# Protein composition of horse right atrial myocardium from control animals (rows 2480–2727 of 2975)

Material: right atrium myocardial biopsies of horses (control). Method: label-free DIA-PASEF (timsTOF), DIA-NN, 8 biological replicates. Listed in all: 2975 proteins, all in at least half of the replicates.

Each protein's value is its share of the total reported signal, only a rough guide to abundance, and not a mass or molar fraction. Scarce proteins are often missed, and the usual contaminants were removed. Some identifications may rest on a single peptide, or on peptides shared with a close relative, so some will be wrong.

Pre-mRNA processing factor 38B (PRPF38B): 15 ppm; Isoform of A0A9L0RMK0, Eukaryotic translation initiation factor 3 subunit J (EIF3J): 15 ppm, seen in 7 of 8; Isoform of F6PZD1, vitamin-K-epoxide reductase (warfarin-sensitive) (PRSS53): 15 ppm, seen in 6 of 8; Large ribosomal subunit protein bL35m (MRPL35): 15 ppm, seen in 4 of 8; Isoform of F6VWA8, Insulin like growth factor 2 receptor (IGF2R): 14 ppm; Isoform of A0A3Q2ICH4, Paxillin (PXN): 14 ppm, seen in 7 of 8; Isoform of F6Y205, Sulfide quinone oxidoreductase (SQOR): 14 ppm, seen in 7 of 8; Isoform of A0A9L0RH43, Cytoglobin (CYGB): 14 ppm, seen in 7 of 8; Isoform of A0A9L0TQE0, Guided entry of tail-anchored proteins factor 4 (GET4): 14 ppm, seen in 4 of 8.
Isoform of A0A9L0RLX0, Coiled-coil-helix-coiled-coil-helix domain containing 4 (CHCHD4): 14 ppm, seen in 4 of 8; Isoform of A0A9L0STE6, Protein prenyltransferase alpha subunit repeat containing 1 (PTAR1): 14 ppm, seen in 7 of 8; Arylamine N-acetyltransferase 1 (LOC100049837): 14 ppm, seen in 7 of 8; Isoform of A0A9L0T773, LSM3 homolog, U6 small nuclear RNA and mRNA degradation associated (LSM3): 14 ppm, seen in 6 of 8; Cytochrome p450 oxidoreductase (POR): 14 ppm, seen in 7 of 8; Delta(14)-sterol reductase LBR (LBR): 14 ppm, seen in 7 of 8; WD repeat domain 26 (WDR26): 14 ppm, seen in 7 of 8; Succinate dehydrogenase complex assembly factor 2 (SDHAF2): 14 ppm; Uncharacterized protein (HMGN2): 14 ppm, seen in 7 of 8.
Isoform of A0A5F5PZ48, Complement component C6 (C6): 14 ppm, seen in 7 of 8; Isoform of F7AU64, Zinc finger FYVE domain-containing protein (ZFYVE16): 14 ppm, seen in 6 of 8; Isoform of A0A9L0R5S8, Adaptor related protein complex 2 subunit alpha 2 (AP2A2): 14 ppm; Isoform of A0A9L0RZ38, VPS28 subunit of ESCRT-I (VPS28): 14 ppm, seen in 6 of 8; Isoform of A0A9L0RTQ2, Crystallin zeta like 1 (CRYZL1): 14 ppm, seen in 6 of 8; NSF attachment protein alpha (NAPA): 14 ppm; cGMP-dependent protein kinase (PRKG1): 14 ppm, seen in 6 of 8; Small nuclear ribonucleoprotein polypeptide B2 (SNRPB2): 14 ppm, seen in 5 of 8; Isoform of A0A9L0SPL0, Ras homolog family member G (RHOG): 14 ppm, seen in 6 of 8.
deoxyribonuclease II (DNASE2): 14 ppm, seen in 7 of 8; Isoform of A0A9L0RNK8, Catechol-O-methyltransferase domain containing 1 (COMTD1): 14 ppm; Protein-arginine deiminase (PADI2): 14 ppm, seen in 7 of 8; NudC domain-containing protein 1 (NUDCD1): 14 ppm; Isoform of A0A3Q2HEC4, Nebulin related anchoring protein (NRAP): 14 ppm, seen in 7 of 8; Isoform of A0A3Q2HCA3, SUMO1 activating enzyme subunit 1 (SAE1): 14 ppm; choline-phosphate cytidylyltransferase (PCYT1A): 14 ppm, seen in 6 of 8; Ubiquitin protein ligase E3 component n-recognin 1 (UBR1): 14 ppm, seen in 7 of 8; Isoform of A0A9L0R930, YTH domain-containing family protein (YTHDF3): 14 ppm, seen in 5 of 8.
Isoform of F6PRX7, Kinesin family member 1C (KIF1C): 14 ppm, seen in 6 of 8; Cathelicidin antimicrobial peptide (LOC100064703): 14 ppm, seen in 4 of 8; GrpE like 1, mitochondrial (GRPEL1): 14 ppm; Isoform of F6RHC5, Aminopeptidase (ERAP2): 14 ppm, seen in 7 of 8; Isoform of A0A9L0TKA0, Sorting nexin-2 (SNX2): 14 ppm, seen in 5 of 8; Isoform of A0A3Q2HET1, Large ribosomal subunit protein mL44 (MRPL44): 14 ppm, seen in 5 of 8; Isoform of F6YYG9, Ribonucleotide reductase catalytic subunit M1 (RRM1): 14 ppm, seen in 7 of 8; 5'-deoxynucleotidase HDDC2 (HDDC2): 14 ppm, seen in 7 of 8; Isoform of A0A5F5PND8, Dynamin 1 like (DNM1L): 14 ppm, seen in 5 of 8.
tRNA (adenine(58)-N(1))-methyltransferase catalytic subunit TRMT61A (TRMT61A): 14 ppm, seen in 5 of 8; Isoform of F7E1I4, Ras related GTP binding C (RRAGC): 14 ppm, seen in 7 of 8; Isoform of A0A9L0T257, Pleckstrin (PLEK): 14 ppm, seen in 7 of 8; Isoform of A0A9L0TB29, Magnesium transporter (MRS2): 14 ppm, seen in 4 of 8; Isoform of A0A9L0RI01, TatD DNase domain containing 3 (TATDN3): 14 ppm, seen in 7 of 8; Isoform of A0A5F5PTE2, Transmembrane protein 143 (TMEM143): 14 ppm, seen in 6 of 8; CDC42 effector protein 4 (CDC42EP4): 13 ppm, seen in 5 of 8; Isoform of F7BBI4, Golgi reassembly stacking protein 2 (GORASP2): 13 ppm; Isoform of A0A9L0RNT1, Dihydropyrimidine dehydrogenase (DPYD): 13 ppm, seen in 7 of 8.
Mitochondrial ribosomal protein L32 (MRPL32): 13 ppm, seen in 6 of 8; Isoform of F6QLZ6, Integrin subunit alpha 5 (ITGA5): 13 ppm, seen in 7 of 8; Chromosome 7 C11orf58 homolog (C7H11orf58): 13 ppm, seen in 7 of 8; Isoform of A0A9L0TI04, Somatomedin B and thrombospondin type 1 domain containing (SBSPON): 13 ppm, seen in 6 of 8; Isoform of F7DG86, Solute carrier family 25 member 13 (SLC25A13): 13 ppm, seen in 6 of 8; Methionine aminopeptidase 2 (METAP2): 13 ppm, seen in 5 of 8; Isoform of A0A9L0R7T8, MAGI family member, X-linked (MAGIX): 13 ppm, seen in 6 of 8; HtrA serine peptidase 1 (HTRA1): 13 ppm; G protein subunit alpha q (GNAQ): 13 ppm.
Isoform of A0A3Q2HTV6, Spectrin beta chain (SPTB): 13 ppm, seen in 6 of 8; Isoform of A0A9L0SJP2, Mature T cell proliferation 1 (MTCP1): 13 ppm, seen in 6 of 8; Small ribosomal subunit protein mS31 (MRPS31): 13 ppm, seen in 5 of 8; RAB5C, member RAS onco family (RAB5C): 13 ppm; Isoform of F7DVQ3, Nudix hydrolase 12 (NUDT12): 13 ppm, seen in 7 of 8; Matrix metallopeptidase 2 (MMP2): 13 ppm, seen in 7 of 8; Isoform of A0A9L0RPC6, Myosin IC (MYO1C): 13 ppm; Isoform of A0A3Q2GTD4, RNA-binding protein FXR1 (FXR1): 13 ppm, seen in 7 of 8; Isoform of A0A3Q2HYR4, Ectonucleotide pyrophosphatase/phosphodiesterase 2 (ENPP2): 13 ppm, seen in 7 of 8.
Isoform of F6UWT0, Protein phosphatase 1 regulatory subunit (PPP1R12A): 13 ppm, seen in 6 of 8; Isoform of A0A9L0T7X1, Neurofilament heavy chain (NEFH): 13 ppm, seen in 4 of 8; Isoform of F6TG43, Signal peptidase complex catalytic subunit SEC11 (SEC11A): 13 ppm, seen in 6 of 8; Family with sequence similarity 98 member A (FAM98A): 13 ppm, seen in 7 of 8; Isoform of A0A9L0RSP9, Ribokinase (RBKS): 13 ppm, seen in 6 of 8; Isoform of A0A3Q2GZ75, LIM and calponin homology domains 1 (LIMCH1): 13 ppm, seen in 5 of 8; Metallothionein (LOC100630543): 13 ppm; Isoform of A0A5F5Q1T7, Ubiquitin conjugating enzyme E2 F (putative) (UBE2F): 12 ppm, seen in 6 of 8; Signal transducing adaptor molecule 2 (STAM2): 12 ppm, seen in 6 of 8.
SLAIN motif family member 2 (SLAIN2): 12 ppm, seen in 5 of 8; Isoform of F6VPN9, Interferon regulatory factor 2 binding protein 2 (IRF2BP2): 12 ppm, seen in 7 of 8; Isoform of A0A5F5Q018, protein-tyrosine-phosphatase (PTPRK): 12 ppm, seen in 5 of 8; P21 (RAC1) activated kinase 1 (PAK1): 12 ppm, seen in 5 of 8; U5 small nuclear ribonucleoprotein 200 kDa helicase (SNRNP200): 12 ppm, seen in 7 of 8; Programmed cell death 6 interacting protein (PDCD6IP): 12 ppm, seen in 7 of 8; Enoyl-CoA delta isomerase 2 (ECI2): 12 ppm, seen in 4 of 8; Rho GTPase activating protein 1 (ARHGAP1): 12 ppm, seen in 5 of 8; Solute carrier family 25 member 20 (SLC25A20): 12 ppm.
Proteasome assembly chaperone 4 (PSMG4): 12 ppm, seen in 7 of 8; Isoform of A0A9L0SUU3, Protein farnesyltransferase subunit beta (FNTB): 12 ppm; Isoform of F6QBH0, DnaJ heat shock protein family (Hsp40) member A3 (DNAJA3): 12 ppm; WD repeat domain 82 (WDR82): 12 ppm, seen in 4 of 8; Methylenetetrahydrofolate reductase (MTHFR): 12 ppm; Isoform of A0A9L0TFZ6, Basic transcription factor 3 (BTF3): 12 ppm; Isoform of A0A3Q2LLZ1, LSM14A mRNA processing body assembly factor (LSM14A): 12 ppm; Isoform of F6V2X7, Procollagen-lysine,2-oxoglutarate 5-dioxygenase 1 (PLOD1): 12 ppm, seen in 6 of 8; Inter-alpha-trypsin inhibitor heavy chain 5 (ITIH5): 12 ppm, seen in 7 of 8.
Isoform of F6U6V3, ADAM metallopeptidase domain 10 (ADAM10): 12 ppm, seen in 6 of 8; Isoform of A0A9L0SJM1, Coronin (CORO6): 12 ppm; Lipocalin/cytosolic fatty-acid binding domain-containing protein (LOC111770574): 12 ppm, seen in 6 of 8; Isoform of F6XR35, Eukaryotic elongation factor, selenocysteine-tRNA specific (EEFSEC): 12 ppm, seen in 4 of 8; Blood vessel epicardial substance (BVES): 12 ppm, seen in 4 of 8; C-type lectin domain containing 14A (CLEC14A): 12 ppm, seen in 5 of 8; Isoform of F7APL8, Zinc finger Ran-binding domain-containing protein 2 (ZRANB2): 12 ppm; C-X-C motif chemokine (LOC100630489): 12 ppm, seen in 6 of 8; Nudix hydrolase 18 (NUDT18): 12 ppm, seen in 7 of 8.
Isoform of F7BBA7, Choline transporter-like protein (SLC44A2): 12 ppm; Isoform of A0A9L0TEB4, RNA binding protein fox-1 homolog 2 (RBFOX2): 12 ppm; Isoform of F7AUQ1, TP53 induced glycolysis regulatory phosphatase (TIGAR): 12 ppm, seen in 4 of 8; Isoform of F7BN52, Allograft inflammatory factor 1 (AIF1): 12 ppm; Isoform of A0A9L0SFA9, BRO1 domain-containing protein BROX (BROX): 12 ppm, seen in 5 of 8; Erythrocyte membrane protein band 4.1 like 1 (EPB41L1): 12 ppm, seen in 5 of 8; Ras homolog family member B (RHOB): 12 ppm, seen in 7 of 8; Annexin (LOC100052045): 12 ppm, seen in 6 of 8; C-X-C motif chemokine (PPBP): 12 ppm, seen in 4 of 8.
Isoform of A0A9L0RQS9, Signal transducer and activator of transcription 1 (STAT1): 12 ppm, seen in 5 of 8; Isoform of F6T175, Golgin A3 (GOLGA3): 12 ppm, seen in 7 of 8; Heat shock protein family A (Hsp70) member 4 like (HSPA4L): 11 ppm; Isoform of A0A9L0RWT6, Mitochondrial import inner membrane translocase subunit TIM44 (TIMM44): 11 ppm, seen in 5 of 8; AP-2 complex subunit alpha (AP2A1): 11 ppm, seen in 5 of 8; Isoform of F6TUB9, StAR related lipid transfer domain containing 10 (STARD10): 11 ppm, seen in 6 of 8; Isoform of F7AE84, Ragulator complex protein LAMTOR4 (LAMTOR4): 11 ppm, seen in 5 of 8; Ig-like domain-containing protein (F7DBG6): 11 ppm, seen in 4 of 8; Chromosome 18 C2orf69 homolog (C18H2orf69): 11 ppm, seen in 5 of 8.
Isoform of A0A9L0TTA4, 40S ribosomal protein S24 (RPS24): 11 ppm, seen in 4 of 8; Isoform of F6SH74, Multimerin 2 (MMRN2): 11 ppm, seen in 7 of 8; Isoform of A0A9L0SZP4, Apolipoprotein D (APOD): 11 ppm, seen in 5 of 8; Isoform of A0A9L0T6D3, Succinyl-CoA:glutarate-CoA transferase (SUGCT): 11 ppm, seen in 5 of 8; Isoform of F7CSZ7, Adipocyte plasma membrane-associated protein (APMAP): 11 ppm, seen in 7 of 8; Transmembrane p24 trafficking protein 2 (TMED2): 11 ppm, seen in 5 of 8; 60S acidic ribosomal protein P0 (RPLP0): 11 ppm; Isoform of F6UJY8, Uncharacterized protein (COLGALT1): 11 ppm, seen in 7 of 8; Isoform of A0A9L0RB63, Transcription factor BTF3 (BTF3L4): 11 ppm, seen in 7 of 8.
Isoform of A0A9L0S374, Leucine rich repeat and sterile alpha motif containing 1 (LRSAM1): 11 ppm; RNA polymerase II subunit D (POLR2D): 11 ppm, seen in 4 of 8; Isoform of A0A9L0SWZ6, Purine rich element binding protein B (PURB): 11 ppm, seen in 5 of 8; Isoform of F7A204, Glycine amidinotransferase (GATM): 11 ppm, seen in 5 of 8; Isoform of A0A3Q2HKA8, Palladin, cytoskeletal associated protein (PALLD): 11 ppm, seen in 6 of 8; Isoform of F7C586, Transmembrane protein 106B (TMEM106B): 11 ppm, seen in 6 of 8; Isoform of F6SMP0, Syntaxin 12 (STX12): 11 ppm, seen in 5 of 8; Isoform of A0A9L0RBK9, Methionine aminopeptidase (METAP1D): 11 ppm, seen in 5 of 8; SET and MYND domain containing 2 (SMYD2): 11 ppm, seen in 6 of 8.
Isoform of F7DTC7, Tripartite motif containing 55 (TRIM55): 11 ppm, seen in 6 of 8; Isoform of A0A5F5PG25, 1-phosphatidylinositol 4,5-bisphosphate phosphodiesterase (PLCB3): 11 ppm, seen in 7 of 8; Isoform of F6ZS28, Protein kinase AMP-activated non-catalytic subunit gamma 1 (PRKAG1): 11 ppm, seen in 6 of 8; Isoform of F6ZGW6, Protein phosphatase 1 regulatory subunit 14 (PPP1R14A): 11 ppm, seen in 5 of 8; Isoform of A0A3Q2HIU3, non-specific serine/threonine protein kinase (SLK): 11 ppm, seen in 4 of 8; Isoform of F7B0G7, AP2 associated kinase 1 (AAK1): 11 ppm, seen in 7 of 8; Isoform of F6W1S9, AP complex subunit sigma (AP2S1): 11 ppm, seen in 5 of 8; Ciliary neurotrophic factor receptor (CNTFR): 11 ppm, seen in 4 of 8; Tetraspanin (CD151): 11 ppm, seen in 5 of 8.
La ribonucleoprotein 1, translational regulator (LARP1): 11 ppm, seen in 7 of 8; Isoform of A0A9L0S1N2, Anoctamin (ANO6): 11 ppm, seen in 7 of 8; THAP domain containing 4 (THAP4): 11 ppm, seen in 5 of 8; Translocase of inner mitochondrial membrane 10B (TIMM10B): 11 ppm; Isoform of F6RI92, Transmembrane protein 126A (TMEM126A): 11 ppm, seen in 5 of 8; Large ribosomal subunit protein eL30 (RPL30): 11 ppm, seen in 6 of 8; Isoform of F6TMT6, Eukaryotic translation initiation factor 3 subunit L (EIF3L): 10 ppm, seen in 7 of 8; Isoform of A0A9L0RE13, Splicing factor 3b subunit 2 (SF3B2): 10 ppm, seen in 5 of 8; Isoform of A0A9L0RVU7, WD40 repeat-containing protein SMU1 (SMU1): 10 ppm, seen in 6 of 8.
Isoform of A0A9L0RBT0, Translocon-associated protein subunit delta (SSR4): 10 ppm, seen in 5 of 8; Isoform of F6XLB9, Mannose-6-phosphate receptor, cation dependent (M6PR): 10 ppm, seen in 5 of 8; Small nuclear ribonucleoprotein polypeptide F (A0A9L0SEY9): 10 ppm; Acyl-CoA binding domain containing 3 (ACBD3): 10 ppm, seen in 6 of 8; ECSIT signaling integrator (ECSIT): 10 ppm, seen in 7 of 8; Ubiquitin-like protein 4A (UBL4A): 10 ppm, seen in 7 of 8; Isoform of F7DZH1, Synaptopodin 2 like (SYNPO2L): 10 ppm; Isoform of A0A9L0S9Z6, Macrophage stimulating 1 (MST1): 10 ppm, seen in 6 of 8; Isoform of F6WVP9, Kinesin family member 13A (KIF13A): 10 ppm, seen in 5 of 8.
Isoform of A0A9L0TM16, Glucosamine 6-phosphate N-acetyltransferase (GNPNAT1): 10 ppm, seen in 6 of 8; Isoform of F6UGD6, Dynamin 2 (DNM2): 10 ppm, seen in 6 of 8; Ribosomal protein L24 (RPL24): 10 ppm, seen in 5 of 8; Protein phosphatase 1 regulatory subunit 14 (PPP1R14B): 10 ppm, seen in 6 of 8; Isoform of F6QK19, Transmembrane protein 177 (TMEM177): 10 ppm, seen in 6 of 8; Isoform of A0A9L0RRQ9, Ubiquinol-cytochrome c reductase complex assembly factor 1 (UQCC1): 10 ppm, seen in 4 of 8; non-specific serine/threonine protein kinase (TP53RK): 10 ppm; Scavenger receptor class A member 5 (SCARA5): 10 ppm, seen in 6 of 8; Isoform of F6Q9S8, Tetraspanin (CD81): 10 ppm, seen in 7 of 8.
CXADR Ig-like cell adhesion molecule (CXADR): 10 ppm, seen in 7 of 8; Isoform of A0A9L0SDL0, Cytosolic arginine sensor for mTORC1 subunit 1 (CASTOR1): 10 ppm, seen in 6 of 8; Isoform of A0A9L0R3M9, Steroidogenic acute regulatory protein (STAR): 9.9 ppm, seen in 7 of 8; Carboxypeptidase N subunit 1 (CPN1): 9.9 ppm, seen in 6 of 8; Protein S100 (S100A16): 9.9 ppm; Isoform of A0A3Q2H8C6, K Homology domain-containing protein (PCBP2): 9.9 ppm, seen in 5 of 8; Costars family protein ABRACL (ABRACL): 9.8 ppm; FAS-associated death domain protein (FADD): 9.8 ppm, seen in 4 of 8; Isoform of F7BMU5, Cytidine deaminase (CDA): 9.8 ppm, seen in 5 of 8.
Dopamine beta-hydroxylase (DBH): 9.8 ppm, seen in 7 of 8; Isoform of A0A5F5PHB2, E3 ubiquitin-protein ligase parkin (PRKN): 9.8 ppm; Ig-like domain-containing protein (A0A9L0QYU6): 9.7 ppm, seen in 7 of 8; ADP ribosylation factor like GTPase 1 (ARL1): 9.7 ppm, seen in 6 of 8; GB1/RHD3-type G domain-containing protein (LOC105761007): 9.6 ppm, seen in 4 of 8; Isoform of A0A3Q2KVZ1, Neuroplastin (NPTN): 9.6 ppm, seen in 5 of 8; Isoform of A0A9L0SFY1, Stomatin like 2 (STOML2): 9.6 ppm, seen in 7 of 8; Isoform of F6UHT1, Ubiquitin carboxyl-terminal hydrolase (USP4): 9.6 ppm, seen in 6 of 8; Isoform of A0A9L0R2I1, Signal peptide peptidase like 2A (SPPL2A): 9.6 ppm.
N-myristoyltransferase 1 (NMT1): 9.6 ppm, seen in 5 of 8; Uncharacterized protein (RPL32): 9.6 ppm, seen in 5 of 8; Isoform of A0A9L0SGJ2, Mitochondrial ribosomal protein S28 (LOC111774909): 9.6 ppm, seen in 7 of 8; Valine--tRNA ligase (VARS1): 9.6 ppm, seen in 6 of 8; Isoform of F6Q4S1, RNA helicase (DHX36): 9.5 ppm, seen in 5 of 8; Isoform of F6RQS3, Mitochondrial fission process protein 1 (MTFP1): 9.5 ppm, seen in 5 of 8; Crystallin mu (CRYM): 9.5 ppm, seen in 6 of 8; OXA1L mitochondrial inner membrane protein (OXA1L): 9.4 ppm, seen in 4 of 8; Arginase 1 (ARG1): 9.4 ppm, seen in 4 of 8.
Poly(A) binding protein interacting protein 1 (PAIP1): 9.4 ppm, seen in 5 of 8; Isoform of F7CGI0, Uncharacterized protein (RPL34): 9.4 ppm, seen in 4 of 8; Zinc finger and BTB domain containing 49 (ZBTB49): 9.3 ppm, seen in 4 of 8; Chromogranin B (CHGB): 9.3 ppm, seen in 4 of 8; Isoform of F6T962, EGF containing fibulin extracellular matrix protein 2 (EFEMP2): 9.3 ppm, seen in 7 of 8; Isoform of A0A9L0S913, U2 small nuclear RNA auxiliary factor 2 (U2AF2): 9.3 ppm, seen in 7 of 8; Coatomer subunit beta (COPB1): 9.3 ppm, seen in 5 of 8; Isoform of A0A9L0T7G6, Pleckstrin homology domain containing A2 (PLEKHA2): 9.3 ppm, seen in 4 of 8; Oxysterol-binding protein (ADRM1): 9.3 ppm, seen in 7 of 8.
Isoform of F6X085, Phospholipase B-like (PLBD2): 9.3 ppm, seen in 5 of 8; Isoform of A0A9L0TGG6, G3BP stress granule assembly factor 2 (G3BP2): 9.2 ppm, seen in 6 of 8; Sorting nexin 18 (SNX18): 9.2 ppm, seen in 4 of 8; Isoform of A0A3Q2HJM2, Synaptophysin like 1 (SYPL1): 9.2 ppm, seen in 6 of 8; Isoform of F6W4M2, WD repeat, sterile alpha motif and U-box domain containing 1 (WDSUB1): 9.2 ppm, seen in 4 of 8; Isoform of A0A9L0TR70, Calcineurin like EF-hand protein 1 (CHP1): 9.1 ppm, seen in 7 of 8; Isoform of A0A3Q2I8D9, Protein kinase C (PRKCA): 9.1 ppm; Transporter (SLC6A11): 9.1 ppm, seen in 4 of 8; Coatomer subunit alpha (COPA): 9.1 ppm.
Isoform of A0A9L0RMI6, F-box protein 6 (FBXO6): 9.1 ppm, seen in 5 of 8; Thrombospondin 1 (THBS1): 9.1 ppm, seen in 5 of 8; Isoform of A0A3Q2HQ54, 1-aminocyclopropane-1-carboxylate synthase homolog (inactive) (ACCS): 9.1 ppm, seen in 5 of 8; Cholinesterase (BCHE): 9 ppm, seen in 4 of 8; Isoform of A0A9L0TEP6, Mitochondrial ribosomal protein S18A (MRPS18A): 9 ppm, seen in 5 of 8; Isoform of A0A3Q2HGE6, Regulator of microtubule dynamics 1 (RMDN1): 8.9 ppm, seen in 7 of 8; Isoform of A0A3Q2HAV3, Rho GTPase activating protein 10 (ARHGAP10): 8.9 ppm, seen in 4 of 8; Cytoplasmic FMR1-interacting protein (CYFIP1): 8.9 ppm, seen in 6 of 8; Isoform of F6T814, Mitochondrial fission regulator 1 like (MTFR1L): 8.9 ppm, seen in 6 of 8.
Isoform of F7C5F1, Uncharacterized protein (RARRES2): 8.9 ppm, seen in 4 of 8; Isoform of A0A3Q2L9U6, Ubiquitin carboxyl-terminal hydrolase 7 (USP7): 8.9 ppm, seen in 6 of 8; G protein subunit alpha i3 (GNAI3): 8.9 ppm, seen in 6 of 8; Isoform of F6SZR4, NADH:ubiquinone oxidoreductase complex assembly factor 2 (NDUFAF2): 8.8 ppm, seen in 7 of 8; Isoform of A0A9L0RUV2, Chromosome 5 C1orf21 homolog (C5H1orf21): 8.8 ppm, seen in 4 of 8; Isoform of A0A9L0SV36, RAS like proto-onco A (RALA): 8.8 ppm, seen in 7 of 8; Isoform of A0A9L0RS66, Splicing factor 3b subunit 1 (SF3B1): 8.8 ppm, seen in 4 of 8; Isoform of A0A3Q2H4E8, Follistatin like 1 (FSTL1): 8.8 ppm, seen in 5 of 8; Isoform of A0A3Q2LJH2, Cordon-bleu WH2 repeat protein (COBL): 8.7 ppm, seen in 5 of 8.
Cytosolic Fe-S cluster assembly factor NUBP2 (NUBP2): 8.7 ppm, seen in 5 of 8; 3'-phosphoadenosine 5'-phosphosulfate synthase 1 (PAPSS1): 8.7 ppm, seen in 4 of 8; Isoform of A0A9L0SVI5, Mitochondrial transcription rescue factor 1 (MTRES1): 8.7 ppm, seen in 7 of 8; Isoform of F7ADB2, 2'-deoxynucleoside 5'-phosphate N-hydrolase 1 (DNPH1): 8.7 ppm, seen in 4 of 8; DNA-directed RNA polymerase subunit beta (POLR2B): 8.7 ppm, seen in 6 of 8.